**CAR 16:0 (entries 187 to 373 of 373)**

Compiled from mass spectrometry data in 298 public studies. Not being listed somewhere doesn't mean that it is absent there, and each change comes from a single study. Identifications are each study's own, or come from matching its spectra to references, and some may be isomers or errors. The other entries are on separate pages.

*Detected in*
- duodenum (Mus musculus); 1 study
- colon (Mus musculus); 1 study
- cecum (Mus musculus with Escherichia coli); 1 study
- cecum (Mus musculus); 1 study
- tumor-infiltrating neutrophils (Mus musculus); 1 study
- retina (Mus musculus); 1 study
- intestinal epithelial cells (Mus musculus); 1 study
- Fh1fl/fl cells (Mus musculus); 1 study
- Fh1-/- cells (Mus musculus); 1 study
- kidney epithelial cells (Mus musculus); 1 study
- mesenchymal stem cells (Mus musculus); 1 study
- spleen B cells (Mus musculus); 1 study
- lung airways (Mus musculus); 1 study
- blood CD8+ T cells (Mus musculus); 1 study
- spleen and lymph node CD8+ T cells (Mus musculus); 1 study
- cecal contents (Mus musculus with Eggerthella lenta); 1 study
- large intestine contents (Mus musculus); 1 study
- large intestine contents (Mus musculus with Eggerthella lenta); 1 study
- small intestine contents (Mus musculus with Eggerthella lenta); 1 study
- blood serum (Mus musculus with Toxoplasma gondii); 1 study
- peripheral blood mononuclear cells (Mus musculus); 1 study
- spleen macrophages (Mus musculus); 1 study
- liver macrophages (Mus musculus); 1 study
- cultured kidney cells (Mus musculus); 1 study
- colon contents (Mus musculus); 1 study
- lung (Mus musculus with Mycobacterium tuberculosis); 1 study
- adipose tissue (Mus musculus); 1 study
- frontal cortex (Mus musculus); 1 study
- colon mucosa (Mus musculus); 1 study
- CAR-T cells (Mus musculus); 1 study
- cortex (Mus musculus); 1 study
- inguinal adipose tissue (Mus musculus); 1 study
- perigonadal adipose tissue (Mus musculus); 1 study
- stomach contents (Mus musculus); 1 study
- proximal small intestine contents (Mus musculus); 1 study
- mid small intestine contents (Mus musculus); 1 study
- distal small intestine contents (Mus musculus); 1 study
- bone marrow myeloid cells (Mus musculus); 1 study
- feces (Mus musculus with Limosilactobacillus reuteri); 1 study
- spleen (Mus musculus); 1 study
- liver tumor (Mus musculus); 1 study
- bronchoalveolar lavage fluid (Mus musculus); 1 study
- mPDAC1 cells (Mus musculus); 1 study
- pancreatic cancer cells (Mus musculus); 1 study
- extensor digitorum longus muscle (Mus musculus); 1 study
- lung tumor-derived cell lines (Mus musculus); 1 study
- MPNST cell lines (Mus musculus); 1 study
- gastrocnemius muscle (Mus musculus); 1 study
- astrocytes (Mus musculus); 1 study
- portal vein plasma (Mus musculus); 1 study
- small cell lung cancer cells (Mus musculus); 1 study
- cerebrum (Mus musculus); 1 study
- blood serum (Oncorhynchus mykiss); 1 study
- gonad (Palaemon serratus); 1 study
- nervous gland (Palaemon serratus); 1 study
- intestine (Rattus norvegicus); 1 study
- amniotic fluid (Rattus norvegicus); 1 study
- cortex (Rattus norvegicus); 1 study
- hypothalamus (Rattus norvegicus); 1 study
- gastrocnemius muscle (Rattus norvegicus); 1 study
- skeletal muscle (vastus lateralis) (Rattus norvegicus); 1 study
- heart (Rattus norvegicus); 1 study
- kidney (Rattus norvegicus); 1 study
- adrenal gland (Rattus norvegicus); 1 study
- colon (Rattus norvegicus); 1 study
- spleen (Rattus norvegicus); 1 study
- ovary (Rattus norvegicus); 1 study
- lung (Rattus norvegicus); 1 study
- small intestine (Rattus norvegicus); 1 study
- brown adipose tissue (Rattus norvegicus); 1 study
- white adipose tissue (Rattus norvegicus); 1 study
- vena cava (Rattus norvegicus); 1 study
- cultured cells (Trypanosoma brucei brucei); 1 study
- small intestine lumen (microbial community with Homo sapiens); 1 study
- stool (microbial community with Homo sapiens); 1 study

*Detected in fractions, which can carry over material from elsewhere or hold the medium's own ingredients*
- endometrial mesenchymal stem cells, culture medium (Homo sapiens); 1 study
- HT-29 cells, culture medium (Homo sapiens); 1 study
- Caco-2 cells, culture medium (Homo sapiens); 1 study
- skeletal muscle, mitochondria (Homo sapiens); 1 study
- BT-474 cells, culture medium (Homo sapiens); 1 study
- frontal cortex, extracellular vesicles (Homo sapiens); 1 study
- heart interstitial fluid, interstitial fluid (Mus musculus); 1 study
- kidney interstitial fluid, interstitial fluid (Mus musculus); 1 study
- liver interstitial fluid, interstitial fluid (Mus musculus); 1 study
- lung interstitial fluid, interstitial fluid (Mus musculus); 1 study
- mesenchymal stem cells, mitochondria (Mus musculus); 1 study
- heart, mitochondria (Mus musculus); 1 study
- skeletal muscle, mitochondria (Mus musculus); 1 study
- kidney cortex, mitochondria (Rattus norvegicus); 1 study

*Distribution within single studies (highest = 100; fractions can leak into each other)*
- Mus musculus: heart 100, kidney 23, lung 19, liver 7
- Mus musculus: heart interstitial fluid interstitial fluid 100, kidney interstitial fluid interstitial fluid 26, lung interstitial fluid interstitial fluid 13, liver interstitial fluid interstitial fluid 5

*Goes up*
- ranolazine vs no ranolazine in vemurafenib-resistant cells — human A375 melanoma cells — 1.7x (n=4)
- recurrent angina vs angina-free at 9 months after PCI — blood plasma of patients with stable angina after percutaneous coronary intervention — 5.8x (n=210)
- long-chain triglyceride ketogenic diet vs control diet — plasma of mice bearing WM3311 human melanoma xenografts — 1.6x (n=10)
- SCD inhibitor CAY10566 vs vehicle, both on low oleic acid diet — blood plasma of B16F10 melanoma-bearing C57BL/6 mice — 2.4x (n=6)
- ozone vs air exposure, both on normal drinking water — serum of adult male C57BL/6J mice — 1.6x (n=8)
- acute 1% CCl4 (single dose) vs olive oil control — serum of adult mice — 1.6x (n=6)
- acute 5% CCl4 (single dose) vs olive oil control — serum of adult mice — 1.6x (n=6)
- fasted vs fed in TgL mice after tamoxifen — serum of adult mice — 3x (n=4)
- low-fiber purified diet vs chow, both with anti-PD-1 — serum of female C57BL/6J mice bearing subcutaneous tumors — 1.6x (n=8)
- STZ plus high-fat diet (STAM) vs control at 7 weeks of age — serum of male C57BL/6 STAM-model mice at 7 weeks of age — 2.2x (n=5)
- STZ plus high-fat diet (STAM) vs control at 10 weeks of age — serum of male C57BL/6 STAM-model mice at 10 weeks of age — 2.3x (n=5)
- JX06 vs no JX06, both LPS-primed and ATP-stimulated — bone marrow-derived macrophages from mice, cultured with L929-conditioned medium — 2x (n=4)
- LPS plus IFNγ vs untreated — bone marrow-derived macrophages from mice — 3.7x (n=4)
- bleomycin (1 week) vs saline — bronchoalveolar lavage fluid of adult male C57BL/6 mice — 1.8x (n=6)
- 40 uM Fasnall vs untreated — human BT-474 breast cancer cells (intracellular metabolites) — 1.5x (n=3)
- Pgd knockout vs Pgd flox/flox control — activated splenic CD8+ T cells from mice, cultured 24 h with anti-CD3, anti-CD28 and IL-2 — 2.6x (n=3)
- high-fat diet (placebo water) vs chow diet — cecal contents of 129S1/SvImJ mice — 2.7x (n=4)
- high-fat diet (placebo water) vs chow diet — cecal contents of C57BL/6J mice — 5.5x (n=3)
- vancomycin vs placebo, both on high-fat diet — cecal contents of 129S1/SvImJ mice — 2.2x (n=4)
- metronidazole vs placebo, both on high-fat diet — cecal contents of C57BL/6J mice — 3.2x (n=4)
- vancomycin vs placebo, both on high-fat diet — cecal contents of C57BL/6J mice — 2.7x (n=4)
- 30 h after C. difficile challenge vs before challenge — cecal content of cefoperazone-treated adult C57BL/6 mice — 2.6x (n=7)
- amoxicillin vs vehicle — luminal contents of the cecum of C57BL/6 mice — 2.4x (n=6)
- amoxicillin vs vehicle — luminal contents of the colon of C57BL/6 mice — 1.5x (n=5)
- Spade vs wild type at 10 weeks — ear skin of mice at 10 weeks of age — 2.6x (n=3)
- Crohn's disease vs non-IBD controls — human stool samples — 7.1x (n=56)
- exclusive enteral nutrition diet vs omnivore diet — stool of healthy adult volunteers — 5x (n=10)
- age 2 months vs birth — feces of infants and young children — 3.2x (n=40)
- age 6 months vs birth — feces of infants and young children — 2.7x (n=40)
- male vs female gonads — gonads of adult male Palaemon serratus prawns vs gonads of adult female Palaemon serratus prawns — 8.8x (n=10)
- outer layer of 3D spheroid vs 2D monolayer — human HCT 116 colon carcinoma cells — 3.4x (n=4)
- IDH1 R132H vs empty vector, both with DMSO — human HOG oligodendroglioma cells expressing IDH1 R132H vs human HOG oligodendroglioma cells expressing empty vector — 1.7x (n=8)
- Dars2 knockout vs control, both Dars2 fl/fl mice given tamoxifen — intestinal epithelial cells from the proximal small intestine of adult Dars2 fl/fl mice — 1.7x (n=8)
- warm ischaemia (10-60 min) after resection vs intraoperative in vivo sampling — human adjacent normal kidney tissue from patients with clear cell renal cell carcinoma — 3.1x (n=5)
- Fh1 knockout vs Fh1 floxed, both with Cas9 only — Fh1 floxed mouse kidney epithelial cells expressing Cas9 — 2.6x (n=3)
- Hira guide RNA sg1Hira vs Cas9 only, in Fh1 knockout cells — Fh1 floxed mouse kidney epithelial cells expressing Cas9 — 2.7x (n=3)
- Fads2 knockout vs wild type — liver of 8-10 week old male C57BL/6J mice — 2.5x (n=3)
- Cox10 knockout vs Cox10 floxed control — liver of adult mice with AAV-mediated hepatocyte Cox10 deletion or floxed controls — 20x (n=5)
- LPS (5 h) vs vehicle — liver of pregnant mice at gestational day 17 — 2.1x (n=7)
- Fasnall (6 h) vs control — liver of adult female NSG mice — 1.7x (n=3)
- beta-thalassemia model vs wild type — liver of aged mice vs liver of aged C57BL/6 mice — 4.9x (n=9)
- Berkeley sickle cell model vs wild type — liver of aged mice vs liver of aged C57BL/6 mice — 3x (n=8)
- GalNAc-siChREBP vs GalNAc-siCtrl — liver of male obese-prone CD Sprague Dawley rats fed a high-fat/high-sucrose diet — 3.8x (n=4)
- 4 weeks after Mycobacterium tuberculosis infection vs uninfected — lung of adult female BALB/c mice — 1.6x (n=6)
- 12 weeks after Mycobacterium tuberculosis infection vs uninfected — lung of adult female BALB/c mice — 1.5x (n=5)
- house dust mite sensitization vs saline, filtered air — microdissected lung airways of adult male BALB/c mice — 1.8x (n=8)
- arginine supplementation (1.149 mM) vs none, in TIFM with lipid-replete serum — KrasG12D; Trp53-null mouse pancreatic ductal adenocarcinoma cells (mPDAC1) cultured in TIFM supplemented with 1.149 mM arginine vs KrasG12D; Trp53-null mouse pancreatic ductal adenocarcinoma cells (mPDAC1) cultured in TIFM — 2.7x (n=3)
- 42 days of cold storage vs 1 day — leukodepleted packed red blood cells from healthy adult donors in ACD-A/AS-3 additive solution, cold-stored — 1.9x (n=6)
- newborn (day of birth) vs near-term fetus (gestational day 142) — right ventricle heart tissue of near-term fetal and newborn sheep — 35x (n=7)
- SC144 vs vehicle, both in monocrotaline rats — right ventricular free wall of adult male rats — 1.7x (n=10)
- treated diabetic vs untreated diabetic — soleus muscle of mice — 2.9x (n=5)
- minimal change disease vs healthy — human urine — 3.7x (n=10)
- dnPI3K transgene (homozygous) vs non-transgenic, females — ventricles of approximately 20-week-old female FVB/N mice — 2.5x (n=11)
- dnPI3K transgene (heterozygous) vs non-transgenic, females — ventricles of approximately 20-week-old female FVB/N mice — 2.1x (n=10)
- fasting for 4 hours vs fed ad libitum — whole Caenorhabditis elegans worms — 2.2x (n=3)

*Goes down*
- caloric restriction vs no restriction — blood plasma of LDLR-/- mice fed a high-fat high-sucrose diet — 1.7x (n=5)
- night (ZT17) vs day (ZT5) in db/m mice — EDTA blood plasma of 10-month-old male db/m mice — 2.1x (n=3)
- Wilson disease vs healthy — blood plasma from people — 2.2x (n=15)
- after meal vs before meal, control low-fat diet — blood plasma of rats fed a low-fat control diet — 2.6x (n=10)
- after meal vs before meal, high-fat diet — blood plasma of rats fed a high-fat diet — 1.9x (n=10)
- Plasmodium falciparum malaria vs before infection — serum of children — 2.5x (n=99)
- ad libitum vs isocaloric feeding, both non-cachectic C26 — serum of adult male CD2F1 mice bearing C26 colon carcinoma tumors — 2.5x (n=10)
- killed Citrobacter rodentium (4 h) vs untreated — bone marrow-derived macrophages from mice — 2.5x (n=4)
- killed Pseudomonas aeruginosa (4 h) vs untreated — bone marrow-derived macrophages from mice — 1.6x (n=4)
- 5 uM TVB-2640 (24 h) vs DMSO control — human BT-474 breast cancer cells — 16x (n=3)
- 5 uM TVB-3166 (24 h) vs DMSO control — human BT-474 breast cancer cells — 13x (n=3)
- phosphoethanolamine (3 days) vs control medium — activated OT-I CD8+ T cells from mice expanded in culture — 1.8x (n=5)
- phosphoethanolamine (5 days) vs control medium — activated OT-I CD8+ T cells from mice expanded in culture — 2.5x (n=5)
- 129S6 vs C57BL/6J — cecal contents of male 129S6 mice fed a high-fat diet vs cecal contents of male C57BL/6J mice fed a high-fat diet — 2.2x (n=6)
- MMV688796 (0.5 µM, 5 h) vs DMSO — cultured bloodstream-form Trypanosoma brucei brucei strain 427 cells — 2x (n=3)
- MMV688797 (0.5 µM, 5 h) vs DMSO — cultured bloodstream-form Trypanosoma brucei brucei strain 427 cells — 2.2x (n=4)
- MMV688958 (0.5 µM, 5 h) vs DMSO — cultured bloodstream-form Trypanosoma brucei brucei strain 427 cells — 3.1x (n=4)
- Ift88 knockout vs Ift88 rescue — mouse Ift88-null kidney cells — 1.6x (n=6)
- 5 nM rotenone vs vehicle (DMSO) — whole zebrafish embryos at 48 h post-fertilization — 2x (n=3)
- grain-based chow vs low-fiber purified diet, both with anti-PD-1 — feces of female C57BL/6J mice bearing subcutaneous tumors — 13x (n=6)
- specific pathogen free microbiota vs germ-free — feces of adult male C57BL/6 mice — 6.3x (n=6)
- CHCHD10 S55L mutant vs wild type at 225 days — heart tissue of mice — 3.1x (n=5)
- Rev-erbα/β cardiomyocyte knockout vs wild type, both on chow diet — heart ventricle of male mice — 6.9x (n=3)
- Rev-erbα/β cardiomyocyte knockout vs wild type, both on high-fat high-sucrose diet — heart ventricle of male mice — 22x (n=3)
- ZT18 vs ZT6 in wild type — heart ventricles of 10-week-old male mice — 32x (n=3)
- ZT18 vs ZT6 in Rev-erb knockout — heart ventricles of 10-week-old male mice — 11x (n=3)
- 1000 nM methotrexate (24 h) vs vehicle — human K562 cells — 1.8x (n=10)
- chronic 5% CCl4 vs olive oil control — liver of mice — 1.9x (n=6)
- chronic 10% CCl4 vs olive oil control — liver of mice — 2.6x (n=6)
- lipid-depleted vs lipid-replete serum, in TIFM + arginine — KrasG12D; Trp53-null mouse pancreatic ductal adenocarcinoma cells (mPDAC1) cultured in TIFM supplemented with 1.149 mM arginine — 1.6x (n=3)
- 10 Gy irradiation vs not irradiated, after saline infusion — red blood cells of mice — 1.7x (n=4)
- high vs low adipose fatty acid release rate — skeletal muscle biopsies from obese adults — 2.1x (n=8)
- Ndufs4 knockout vs wild type — soleus muscle of male mice aged 45-50 days after overnight fasting — 1.9x (n=18)
- caPI3K transgene (heterozygous) vs non-transgenic, females — ventricles of approximately 20-week-old female FVB/N mice — 1.9x (n=9)

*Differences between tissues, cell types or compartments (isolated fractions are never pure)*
- kidney vs heart — Mus musculus — 5.9x lower (n=8)
- kidney vs heart interstitial fluid — Mus musculus interstitial fluid — 4.8x lower (n=8)
- liver vs heart — Mus musculus — 17x lower (n=8)
- liver vs pancreas cancer cell lines — Homo sapiens — 2.5x higher (n=25)
- liver vs heart interstitial fluid — Mus musculus interstitial fluid — 27x lower (n=8)
- lung vs heart — Mus musculus — 5.2x lower (n=7)
- lung vs heart interstitial fluid — Mus musculus interstitial fluid — 4.8x lower (n=8)